ERD2, ER lumen protein-retaining receptor, Plasmodium falciparum [Q76NM1]

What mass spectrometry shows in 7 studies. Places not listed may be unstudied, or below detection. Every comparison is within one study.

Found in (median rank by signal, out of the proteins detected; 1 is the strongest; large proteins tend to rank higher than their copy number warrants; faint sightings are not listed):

  stage V gametocytes: #530 of 2300 (1 study)
  ookinetes: #480 of 1400 (1 study)
  gametocytes: #950 of 3300 (2 studies, 420 to 1500)
  cultured cells: #1300 of 3800 (2 studies, 800 to 1900)
  asexual blood stage (Plasmodium falciparum with Homo sapiens): #1900 of 5900 (1 study)

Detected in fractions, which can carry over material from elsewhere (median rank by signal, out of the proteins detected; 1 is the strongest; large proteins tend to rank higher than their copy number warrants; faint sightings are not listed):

  gametocytes, 35-45% sucrose fraction: #140 of 1700 (1 study)
  gametocytes, 45-60% sucrose fraction: #160 of 1700 (1 study)
  gametocytes, 25-35% sucrose fraction: #240 of 1600 (1 study)